## Putative ribosomal subunit interface protein (PA14_57950) in Pseudomonas aeruginosa

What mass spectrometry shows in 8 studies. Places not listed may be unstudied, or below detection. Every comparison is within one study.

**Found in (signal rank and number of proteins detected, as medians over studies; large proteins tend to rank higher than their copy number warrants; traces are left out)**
cultured cells — no. 770 of 2400 (7 studies, 240 to 1300)
pellicle biofilm — no. 840 of 1800 (1 study)

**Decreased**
24 h carbon starvation (after nitrogen starvation) vs 48 h nitrogen starvation, in Pseudomonas aeruginosa UCBPP-PA14 cells in MOPS minimal medium: 1.5× (n=4)
3 h vs 1 h of growth, in Pseudomonas aeruginosa PA14 liquid cultures: 2.7× (n=4)